**LPCAT3, Uncharacterized protein in Gallus gallus [A0A1L1RNG8]**

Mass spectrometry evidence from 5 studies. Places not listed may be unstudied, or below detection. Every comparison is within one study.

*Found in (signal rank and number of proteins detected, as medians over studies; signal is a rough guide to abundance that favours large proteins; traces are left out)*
* liver: #1500 of 5300 (1 study)
* DT40 cells: #2200 of 5100 (2 studies, 1900 to 2500)

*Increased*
* day 15 vs day 1 of chondrogenic culture [chondrogenic micromass cultures from chicken embryonic limb bud chondroprogenitor cells]: 2.9× (n=3)
* day 6 vs day 1 of chondrogenic culture [chondrogenic micromass cultures from chicken embryonic limb bud chondroprogenitor cells]: 2.1× (n=3)

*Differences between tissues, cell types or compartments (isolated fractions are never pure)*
* migrasomes (collagen) vs cell body [Gallus gallus embryo cells]: 2.4× higher (n=3)